# Mus musculus Clarin-3 (Clrn3)

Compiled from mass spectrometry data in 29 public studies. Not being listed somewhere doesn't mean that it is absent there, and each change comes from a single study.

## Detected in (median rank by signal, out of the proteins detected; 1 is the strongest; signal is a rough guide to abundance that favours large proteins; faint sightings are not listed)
- small intestine: rank 290 of 6900 (1 study)
- feces (microbial community with Mus musculus): rank 400 of 750 (1 study)
- feces: rank 470 of 990 (1 study)
- urine: rank 1300 of 2000 (1 study)
- small intestine epithelium: rank 2000 of 4900 (1 study)
- jejunum: rank 2900 of 7600 (2 studies, 2700 to 3100)
- kidney: rank 2600 of 5800 (10 studies, middle half 2400 to 3100)
- ileum: rank 2800 of 6100 (1 study)
- colon epithelium (Mus musculus with Citrobacter rodentium): rank 2900 of 6300 (1 study)
- intestinal epithelial cells: rank 3300 of 7300 (1 study)
- kidney tubules: rank 3500 of 6100 (2 studies, 2900 to 4000)
- colon epithelial cells: rank 3800 of 7300 (2 studies, 3100 to 4600)
- liver: rank 5600 of 11000 (1 study)

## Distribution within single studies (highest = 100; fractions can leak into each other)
- kidney 100, liver 23, brain 8
- kidney 100, liver 34, brain 9

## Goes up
- EpCAM+ colonic epithelial cells sorted from distal colon of C57BL/6 mice; C. rodentium-attached vs non-attached cells, CRM12 infection at 6 dpi: 1.4-fold (n=3)
- mini-gut organoids grown from mouse Lgr5+ intestinal stem cells in Matrigel; differentiated enterocyte-like state (Wnt inhibition with IWP-2) vs crypt-like state (Wnt stimulation with CHIR99021): 12-fold (n=3)
- mini-gut organoids grown in Matrigel from mouse Lgr5+ intestinal stem cells; differentiated (Wnt inhibition, IWP-2) vs crypt-like (Wnt stimulation, CHIR99021): 11-fold (n=3)
- kidney of C57BL/6J mice; 4 weeks vs 1 week of age: 2.2-fold (n=10)
- small intestinal crypts of young mice; dietary restriction vs ad libitum feeding: 1.6-fold (n=4)

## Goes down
- kidney of adult mice; unilateral ureteral obstruction vs sham operation: quantified only in Sham (n=5)
- kidney of mice with hepatocyte-specific Uox deletion and control mice; liver-specific Uox knockout vs control: 1.5-fold (n=6)

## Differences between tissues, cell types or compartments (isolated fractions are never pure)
- Mus musculus; villi vs crypts, both pair-fed: 2.4-fold higher (n=7)
- Mus musculus; kidney vs brain: 12-fold higher (n=2)
- Mus musculus; kidney vs brain: 11-fold higher (n=2)